Title: nip7 (60S ribosome subunit biogenesis protein NIP7 homolog) in Danio rerio

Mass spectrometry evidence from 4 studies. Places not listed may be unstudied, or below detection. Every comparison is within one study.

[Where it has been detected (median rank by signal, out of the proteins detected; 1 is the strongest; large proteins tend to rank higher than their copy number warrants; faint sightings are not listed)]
• PAC2 cells	no. 2500 of 6400 (1 study)
• larval trunk	no. 3400 of 5700 (1 study)
• larva	no. 3600 of 6000 (1 study)
• embryo	no. 5000 of 7700 (1 study)

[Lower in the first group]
• day 14 (stationary phase) vs day 8 (exponential phase), in zebrafish PAC2 embryonic cell line cultured cells: 1.7-fold (n=4)
• day 28 (late stationary phase) vs day 4 (early exponential phase), in zebrafish PAC2 embryonic cell line cultured cells: 2.2-fold (n=3)
• day 18 (early stationary phase) vs day 7 (mid-exponential phase), in zebrafish PAC2 embryonic cell line cultured cells: 1.9-fold (n=3)